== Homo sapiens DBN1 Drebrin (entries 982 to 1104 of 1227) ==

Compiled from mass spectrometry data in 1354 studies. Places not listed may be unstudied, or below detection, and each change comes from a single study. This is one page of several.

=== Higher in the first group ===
- day 7 of differentiation vs day 0 iPSCs, in human Ff-I01 iPSCs differentiated into hepatocyte-like cells in 2D culture: 1.5x (n=3)
- pitavastatin (24 h) vs DMSO, in BRAF-inhibitor resistant cells, in human K029A melanoma cells: 1.4x (n=3)
- chromophobe renal cell carcinoma tumour vs adjacent healthy kidney tissue, in adjacent non-tumour kidney tissue from patients with chromophobe renal cell carcinoma: 3.4x (n=10)
- differentiation day 3 (72 h) vs proliferating myoblasts (day -1), in immortalized human KM155C25 skeletal muscle satellite cells: 1.3x (n=3)
- differentiation day 4 (96 h) vs proliferating myoblasts (day -1), in immortalized human KM155C25 skeletal muscle satellite cells: 1.4x (n=3)
- hepatocellular carcinoma tumor vs adjacent non-tumor tissue, in liver tissue from patients with hepatocellular carcinoma: 3.6x (n=124)
- severe alcohol-related hepatitis vs healthy liver, in RIPA-insoluble protein fraction of human liver tissue: 2.5x (n=11)
- day 15 of differentiation vs day 0, wild type, in human LUHMES cells differentiated towards neurons in culture: 1.9x (n=3)
- doxycycline-induced expanded PABPN1 (Ala16) vs vehicle, in cytosolic fraction of human MB135 myoblasts with inducible PABPN1 Ala16: 1.6x (n=3)
- TGF-β1 (10 days) vs untreated, in human MCF10A cells: 2.3x (n=2)
- long-term estrogen-deprived (LTED) vs parental, both serum-starved and unstimulated, in human MCF7 breast cancer cells: 1.9x (n=3)
- tamoxifen-resistant (TAMR) vs parental, both serum-starved and unstimulated, in human MCF7 breast cancer cells: 3.7x (n=3)
- long-term estrogen-deprived (LTED) cells in their own estrogen-free medium vs parental cells in normal medium, in human MCF7 breast cancer cells: 1.5x (n=3)
- palbociclib (7 days) vs DMSO, in serum-containing medium, in human MDA-MB-231 breast cancer cells: 1.6x (n=2)
- palbociclib (7 days) vs DMSO, serum-free medium for the last 24 h, in human MDA-MB-231 breast cancer cells: 1.4x (n=3)
- palbociclib (7 days) vs DMSO, in serum-free culture medium of human MDA-MB-231 breast cancer cells: 1.7x (n=3)
- CAF-induced MDSC vs immature dendritic cells, in monocyte-derived myeloid cells from healthy human blood donors: quantified only in CAF-induced MDSC (n=3)
- differentiation medium vs proliferation medium, in immortalized human skeletal muscle cells (7304.1 line) in differentiation medium vs immortalized human skeletal muscle cells (7304.1 line) in proliferation medium: 1.6x (n=3)
- day 10 vs day 1 of differentiation, without IGF1, in primary human myotubes differentiated in culture from skeletal muscle myoblasts in serum-free medium: 2.3x (n=4)
- neural progenitor cells vs pluripotent stem cells, in neural progenitor cells differentiated from human induced pluripotent stem cells vs human induced pluripotent stem cells: 1.6x (n=6)
- acinar cell carcinoma vs normal, in formalin-fixed paraffin-embedded pancreas tissue from people: 3.5x (n=9)
- pancreatoblastoma vs normal, in formalin-fixed paraffin-embedded pancreas tissue from people: 4.5x (n=9)
- pancreatic ductal adenocarcinoma vs normal, in formalin-fixed paraffin-embedded pancreas tissue from people: 5.9x (n=9)
- PC3 prostate cancer cells vs benign RWPE-1 cells, both in MEM, in human PC3 prostate cancer cells vs human RWPE-1 benign prostate epithelial cells: 4.8x (n=3)
- doxycycline-induced EWSR1-FLI1 knockdown vs untreated, in human POE Ewing sarcoma cells with doxycycline-inducible EWSR1-FLI1 shRNA: 1.6x (n=3)
- 12 h after enzymatic dissociation vs undissociated monolayer, in human induced pluripotent stem cell-derived retinal pigment epithelium monolayers: 1.3x (n=3)
- 48 h after enzymatic dissociation vs undissociated monolayer, in human induced pluripotent stem cell-derived retinal pigment epithelium monolayers: 1.9x (n=3)
- FB23-2 (8 µM, 24 h) vs DMSO, in patient-derived SU-DIPGXIII diffuse midline glioma cells: 2.2x (n=3)
- oxaliplatin vs untreated, both with OGT knockdown, in human SW620 colorectal cancer cells: 1.8x (n=3)
- chronic vs acute stimulation at day 8, in in vitro stimulated primary human T cells: 4.4x (n=3)
- GPX1 shRNA knockdown vs non-targeting control shRNA, in human T-5H-FC#1 myxoid liposarcoma model cells transduced with lentiviral shRNA, grown as adherent monolayer cultures: 1.8x (n=3)
- PMA-differentiated M0 macrophages vs undifferentiated THP-1 monocytes, in PMA-differentiated human THP-1 macrophages vs human THP-1 cells: 3.1x (n=3)
- prostratin vs untreated, in human U1 promonocytic cells latently infected with HIV-1: 1.6x (n=3)
- laminar shear stress vs static, in human umbilical vein endothelial cells (HUVEC) cultured under flow or static conditions: 1.9x (n=4)
- oscillatory shear stress vs static, in human umbilical vein endothelial cells (HUVEC) cultured under flow or static conditions: 1.6x (n=4)
- TBXT-inhibiting DARPin D4 vs control DARPin E3_5, both with non-targeting sgRNA, in human UM-Chor1 chordoma cells expressing Cas9: 1.6x (n=3)
- TBXT-inhibiting DARPin D4 vs control DARPin E3_5, both with IGFBP3 knockout, in human UM-Chor1 chordoma cells expressing Cas9: 1.7x (n=3)
- fibroid vs myometrium, in uterine fibroid tissue from women undergoing surgery vs uterine myometrium tissue from women undergoing surgery for uterine fibroids: 1.4x (n=39)

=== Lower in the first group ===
- actinomycin D + nutlin-3a vs untreated, in human A549 lung carcinoma cells (lysate): 1.8x (n=3)
- HSL siRNA knockdown vs control GFP siRNA, in conditioned medium of human adipocytes differentiated in culture from adipose-derived stem cells: 1.5x (n=8)
- adrenocortical tumour vs normal adrenal tissue, in adrenal gland tissue from children: 2.1x (n=32)
- Alzheimer's disease vs age-matched controls, in angular gyrus of human brain, sarkosyl-insoluble fraction: 1.7x (n=44)
- 7 days storage vs immediate processing, citrate tube, in large extracellular vesicles isolated from blood plasma of healthy adults: quantified only in Citrate 0 d (n=3)
- adipogenic differentiation (14 days) vs undifferentiated, in human bone marrow-derived mesenchymal stromal cells expanded in culture: 2.1x (n=5)
- 3D culture vs 2D culture, in human C3A hepatocellular carcinoma cells: 1.6x (n=3)
- differentiated cells vs stem cells, in differentiated epithelial cells of human colon organoids grown in vitro vs stem cells of human colon organoids grown in vitro: 4.6x (n=3)
- goblet cells vs stem cells, in goblet cells of human colon organoids grown in vitro vs stem cells of human colon organoids grown in vitro: 1.6x (n=3)
- 30 days of differentiation vs undifferentiated stem cells, in human neocortex-derived neuroepithelial stem cell cultures: 1.5x (n=3)
- 60 days of differentiation vs undifferentiated stem cells, in human neocortex-derived neuroepithelial stem cell cultures: 2.4x (n=3)
- 90 days of differentiation vs undifferentiated stem cells, in human neocortex-derived neuroepithelial stem cell cultures: 1.6x (n=3)
- 120 days of differentiation vs undifferentiated stem cells, in human neocortex-derived neuroepithelial stem cell cultures: 1.6x (n=2)
- rosiglitazone vs solvent control, in adipocytes differentiated in culture from stromal vascular fraction cells of human subcutaneous adipose tissue: 1.7x (n=7)
- embryoid body differentiation vs undifferentiated stem cells, in embryoid bodies differentiated from human HS980 embryonic stem cells vs human HS980 embryonic stem cells: 1.6x (n=3)
- Barrett's esophagus vs normal esophagus, in esophageal biopsies from humans: 2x (n=5)
- IL-1β vs vehicle control, in human HaCaT keratinocyte cell pellets: 1.6x (n=5)
- BRG1 knockout after 8 months vs early time point, in human HCT116 colorectal cancer cells: 1.6x (n=2)
- chronic heat stress 39 °C for 1 day vs 37 °C, wild type, in human HEK293T cells: 1.8x (n=3)
- NDUFB10 knockout vs wild type, in human HEK293T cells: 1.5x (n=3)
- MG132 vs DMSO in complete medium, in human HEK293T cells: 1.7x (n=4)
- MG132 vs DMSO in cysteine-free medium, in human HEK293T cells: 1.8x (n=4)
- day 12 of hepatogenic differentiation vs day 0 undifferentiated, in human induced pluripotent stem cells undergoing hepatogenic differentiation: 4.2x (n=4)
- day 12 of HC3X differentiation vs day 0 undifferentiated, in human induced pluripotent stem cells undergoing hepatogenic differentiation: 8.9x (n=4)
- day 20 of HC3X differentiation vs day 0 undifferentiated, in human induced pluripotent stem cells undergoing hepatogenic differentiation: 16x (n=4)
- 5 uM alpha-amanitin (24 h) vs DMSO control, in secretome (conditioned medium) of human Huh-7 cells: 1.3x (n=2)
- induced hepatocytes vs iPSCs, both control, in induced hepatocytes differentiated from human iPSCs in culture vs human induced pluripotent stem cells: 2x (n=5)
- aneurysm tissue without thrombus vs control aorta, in infrarenal abdominal aorta tissue from human adults: 1.6x (n=5)
- TNFα and IL-1β stimulation (14 days) vs unstimulated, in small extracellular vesicles from the supernatant of human iPSC-derived astrocytes: 1.5x (n=5)
- day 60 vs day 5 of maturation, wild type, in human iPSC-derived cardiomyocytes: 3.7x (n=3)
- day 60 vs day 5 of maturation, cTnC D65A mutant, in human iPSC-derived cardiomyocytes: 3.3x (n=3)
- IFNγ plus LPS vs IL-4 (48 h), in macrophages differentiated from human induced pluripotent stem cells: quantified only in M2 IL-4 (n=3)
- day 21 of differentiation vs day 0 iPSCs, in human Ff-I01 iPSCs differentiated into hepatocyte-like cells in 2D culture: 1.6x (n=3)
- apical-out suspension culture vs Matrigel culture, both in differentiation medium for 6 days, in human jejunal enteroids derived from adult stem cells: 1.9x (n=4)
- CTL019 CAR-T cells (3 days) vs no CAR-T cells, non-targeting control, in human JeKo-1 mantle cell lymphoma cells with CRISPR activation: 1.7x (n=3)
- ATP6V1E1 knockdown vs non-targeting control, in lysosomes isolated by Lyso-IP from human K562 CRISPRi cells (total lysosomal extract): 3.3x (n=3)
- imatinib-resistant ImR vs parental K562, both drug-free, in human K562 chronic myeloid leukemia cells and their imatinib-resistant derivative ImR: 1.5x (n=4)
- hepatocellular carcinoma vs intrahepatic cholangiocarcinoma on normal liver, in fresh-frozen tumour tissue from patients with liver or bile duct cancers: 3.2x (n=6)
- LNCaP prostate cancer cells vs benign RWPE-1 cells, both in MEM, in human LNCaP prostate cancer cells vs human RWPE-1 benign prostate epithelial cells: 2x (n=3)
- CL1-5 cell line vs CL1-0 cell line, in membrane proteins from human lung adenocarcinoma cell lines: 3.6x (n=3)
- TA shRNA knockdown vs wild type (10 days), in human MKL-1 Merkel cell carcinoma cells: 1.6x (n=3)
- 0.5 µM decitabine vs untreated, in human MOLM-13 acute myeloid leukemia cells: 1.6x (n=4)
- 100 nM crenolanib vs DMSO control, in human MOLM-14 acute myeloid leukemia cells: 3.5x (n=3)
- IGF1 supplementation vs none, day 9 of differentiation, in primary human myotubes differentiated in culture from skeletal muscle myoblasts in serum-free medium: 1.5x (n=4)
- IGF1 supplementation vs none, day 10 of differentiation, in primary human myotubes differentiated in culture from skeletal muscle myoblasts in serum-free medium: 1.6x (n=4)
- radioresistant OE33R vs parental radiosensitive OE33P, in human OE33 oesophageal adenocarcinoma cells: 2x (n=4)
- day 59 duct-like organoids vs day 13 pancreatic progenitors, in pancreatic cells differentiated in vitro from human embryonic stem cell line HUES8: 1.9x (n=3)
- FLCN knockout vs FLCN wild-type, in human RPTEC/TERT1 renal proximal tubular epithelial cells: 2.2x (n=3)
- rosiglitazone vs DMSO (4 days), in in vitro differentiated human SGBS adipocytes: 3x (n=4)
- 10 µM TBBPS vs DMSO (4 days), in in vitro differentiated human SGBS adipocytes: 3.3x (n=4)
- 10 µM TCBPS vs DMSO (4 days), in in vitro differentiated human SGBS adipocytes: 2.3x (n=4)
- rosiglitazone vs DMSO (8 days), in in vitro differentiated human SGBS adipocytes: 2x (n=3); this study has 2 more such comparisons
- leiomyosarcoma vs undifferentiated pleomorphic sarcoma, in formalin-fixed paraffin-embedded soft tissue sarcoma tumours from patients: 1.5x (n=10)
- TNF plus cycloheximide (24 h) vs before treatment, in culture supernatant of human THP-1 cells: 2.1x (n=4)
- 2% DMSO vs N2B27 medium without DMSO, in human naive pluripotent stem cells differentiated in 2D culture toward trophectoderm: 1.9x
- CPSF6 knockdown vs non-silencing control, both at 37 °C, in human U-2 OS osteosarcoma cells: 1.6x (n=4)
- CPSF6 knockdown vs non-silencing control, both at 39 °C, in human U-2 OS osteosarcoma cells: 1.5x (n=4)
- DON vs untreated, in human U937 promonocytic cells: 1.4x (n=3)
- reconditioning with whole blood vs decellularized, in tissue-engineered human veins: 1.6x (n=15)

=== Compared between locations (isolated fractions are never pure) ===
- late vs early endosomes, infected without amphotericin B, in Homo sapiens A549 cells: 4.8x lower (n=3)
- primary adipocytes vs stromal vascular fraction, in Homo sapiens: 3.6x lower (n=7)
- anion exchange early peak vs protein extract, in guanidine-HCl extracts of thoracic aortic aneurysm tissue from patients: 3.9x higher (n=3)
- anion exchange late peak vs early peak, in guanidine-HCl extracts of thoracic aortic aneurysm tissue from patients: 2.1x lower (n=3)
- heparin cation exchange peak vs protein extract, in guanidine-HCl extracts of thoracic aortic aneurysm tissue from patients: 10x lower (n=4)
- density fraction 4 (endo-lysosomal-enriched EVs) vs fraction 1 (plasma membrane-enriched EVs), in extracellular vesicles isolated by density gradient from postmortem brain tissue of individuals with Alzheimer's disease: 2.6x higher (n=8)
- CAF secretome vs colorectal cancer cell secretome, in Homo sapiens culture medium: 1.9x higher (n=9)
- cancer-associated fibroblasts vs cancer cell lines, in Homo sapiens: 2.3x higher (n=3)
- MAIT cells vs non-MAIT CD3+ T cells, in FACS-sorted T cell populations from peripheral blood of healthy adult volunteers: 2.5x higher (n=3)
- nucleus vs cytosol, resting cells, in Homo sapiens CD4+ T cells: 2.1x higher (n=3)
- isolated cerebral vessels vs bulk cortical tissue, in cortical brain tissue of healthy adult humans: 3.3x lower (n=4)
- DCX-YFP positive vs negative cells, time point 2, in FACS-sorted cells from human cerebral organoids carrying a DCX-YFP reporter: 2x higher (n=3)
- cortical plate vs ventricular zone, in microdissected layers of human developing neocortex: 2.2x higher (n=4, technical repeats)
- nucleus vs cytoplasm in mock-infected cells, in Homo sapiens cultured cells: 36x higher (n=4)
- cultured fibroblasts vs cultured keratinocytes, in Homo sapiens: 1.9x higher (n=5)
- epithelium overlying fibroblastic foci vs IPF alveoli, in laser-capture microdissected formalin-fixed lung tissue from humans: 2.4x higher (n=11)
- fibroblastic focus vs adjacent alveoli, in Homo sapiens: 4.1x higher (n=6)
- fibroblastic foci vs IPF alveoli, in laser-capture microdissected formalin-fixed lung tissue from humans: 1.8x higher (n=12)
- fibroblasts vs iPSCs, in Homo sapiens: 1.4x lower (n=3)
- nuclear vs cytoplasmic fraction, mock-infected, in Homo sapiens foreskin fibroblasts: 36x higher (n=3)
- plasma membrane vs crude membrane in HBMEC/ciB cells, in Homo sapiens HBMEC/ciB cells: 1.7x higher (n=3)
- HBMEC/ciB vs hCMEC/D3 plasma membrane, in Homo sapiens plasma membrane: 2x higher (n=3)
- HCT116 vs HCT15 cells, both with BSA vehicle, in Homo sapiens: 5.6x higher (n=6)
- nuclear fraction vs cytoplasmic fraction, in Homo sapiens HEK293F cells: 5.6x higher (n=4)
- microsomes vs cell lysate, in human HEK293T cells expressing cleavable epitope-tagged REEP5: 2.8x higher (n=3)
- microsomes vs cell lysate, in human HEK293T cells expressing cleavable epitope-tagged SEC61b: 1.7x higher (n=3)